# Nfe2l1, Endoplasmic reticulum membrane sensor NFE2L1 in Mus musculus

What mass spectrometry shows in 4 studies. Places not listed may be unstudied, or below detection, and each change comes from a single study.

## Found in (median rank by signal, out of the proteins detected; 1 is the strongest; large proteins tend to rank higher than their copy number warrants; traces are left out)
• glomeruli | rank 6700 of 9700 (1 study)

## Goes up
• LPS (24 h) vs untreated, in wild type cells — immortalized adult-derived mouse microglial (IMG) cells — 1.9x (n=3)
• Psmb7 knockout vs ROSA control knockout, both stimulated with LPS — RAW264.7-Dox-Cas9 mouse macrophage cells with Cas9 induced by doxycycline — 16x (n=3)
• zygotene vs leptotene spermatocytes — sorted male germ cells from mouse testis — 2x (n=3)
• early pachytene vs zygotene spermatocytes — sorted male germ cells from mouse testis — 2.2x (n=3)